Title: Anapc16, Anaphase-promoting complex subunit 16 in Mus musculus

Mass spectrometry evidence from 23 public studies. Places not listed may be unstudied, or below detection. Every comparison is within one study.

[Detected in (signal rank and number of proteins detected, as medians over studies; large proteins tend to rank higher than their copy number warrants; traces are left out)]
• CD8+ T cells  no. 3900 of 7500 (2 studies, 3800 to 4000)
• NIH-3T3 cells  no. 3700 of 6800 (1 study)
• cerebral cortex  no. 3800 of 6300 (1 study)
• embryonic stem cells  no. 4100 of 6400 (5 studies, 2000 to 4700)
• mast cells  no. 4500 of 6600 (1 study)
• Hepa 1-6 cells  no. 5000 of 7800 (1 study)
• hepatoma cells  no. 5400 of 8600 (1 study)
• anterior presomitic mesoderm  no. 5100 of 7500 (1 study)
• neuroblastoma tumor  no. 5400 of 8200 (2 studies, 3900 to 6800)
• testis  no. 6100 of 9600 (2 studies, 5600 to 6700)

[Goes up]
• CD3/CD28 activation for 48 h vs non-stimulated, empty vector, in primary CD4+ T cells from mice transduced with an empty vector: 1.8× (n=4)
• CD3/CD28 stimulation for 48 h vs not stimulated, Foxk1 knockout, in CD8+ T cells from wild-type mice: 2.6× (n=4)
• LPS (24 h) vs untreated, in MARCKS knockout cells, in immortalized mouse macrophages with CRISPR MARCKS knockout: quantified only in KO LPS 24 h (n=3)
• Psmb7 knockout vs ROSA control knockout, untreated, in RAW264.7-Dox-Cas9 mouse macrophage cells with Cas9 induced by doxycycline: 1.5× (n=3)
• Psmb7 knockout vs ROSA control knockout, both stimulated with LPS, in RAW264.7-Dox-Cas9 mouse macrophage cells with Cas9 induced by doxycycline: 1.7× (n=3)

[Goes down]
• 24 h 2D culture of primary hepatocytes vs whole liver, in primary hepatocytes isolated from liver of adult male C57BL/6NTac mice and 2D-cultured vs liver of adult male C57BL/6NTac mice: 2.9× (n=8)
• 4 weeks vs 1 week of age, in spleen of C57BL/6J mice: 1.7× (n=10)

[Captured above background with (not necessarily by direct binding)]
• anti-DDX41 pull-down from wild-type vs IgG control pull-down, in anti-DDX41 or IgG immunoprecipitates from mouse retina: quantified only in WT DDX41 IP (n=4)